PA 38:5

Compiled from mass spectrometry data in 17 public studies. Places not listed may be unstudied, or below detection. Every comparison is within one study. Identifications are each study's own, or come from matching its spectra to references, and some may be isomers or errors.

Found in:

- blood plasma (Homo sapiens) | 2 studies
- liver (Mus musculus) | 2 studies
- cultured cells (Trypanosoma brucei brucei) | 2 studies
- blood serum (Homo sapiens) | 1 study
- pancreatic cyst fluid (Homo sapiens) | 1 study
- adipose stem cells (Homo sapiens) | 1 study
- sciatic nerve (Mus musculus) | 1 study
- RAW264.7 cells (Mus musculus) | 1 study
- kidney (Mus musculus) | 1 study
- CH12 cells (Mus musculus) | 1 study
- brain (Mus musculus) | 1 study
- spinal cord (Mus musculus) | 1 study
- Neuro2A cells (Mus musculus) | 1 study
- distal colon (Rattus norvegicus) | 1 study
- colon (Rattus norvegicus) | 1 study
- intestinal neoplasm (Rattus norvegicus) | 1 study

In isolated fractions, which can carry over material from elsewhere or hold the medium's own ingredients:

- RAW264.7 cells, dense microsomes (Mus musculus) | 1 study
- RAW264.7 cells, mitochondria (Mus musculus) | 1 study
- RAW264.7 cells, nucleus (Mus musculus) | 1 study
- RAW264.7 cells, plasma membrane (Mus musculus) | 1 study

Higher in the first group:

- fish oil vs no fish oil, both with AOM, in colon of rats: 5.1× (n=3)
- fish oil vs no fish oil, without tumor, in distal colon of rats: 8.7× (n=3)

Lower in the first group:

- Cre-positive (Myrf loss) vs Cre-negative, 12 weeks after tamoxifen, in brain of Plp1-iCKO-Myrf mice: 1.7× (n=5)
- Cre-positive (Myrf loss) vs Cre-negative, 18 weeks after tamoxifen, in brain of Plp1-iCKO-Myrf mice: 1.8× (n=6)
- Cre-positive (Myrf loss) vs Cre-negative, 12 weeks after tamoxifen, in spinal cord of Plp1-iCKO-Myrf mice: 4.9× (n=5)
- Cre-positive (Myrf loss) vs Cre-negative, 18 weeks after tamoxifen, in spinal cord of Plp1-iCKO-Myrf mice: 4.8× (n=8)
- Cre-positive (Myrf loss) vs Cre-negative, 24 weeks after tamoxifen, in spinal cord of Plp1-iCKO-Myrf mice: 3.8× (n=3)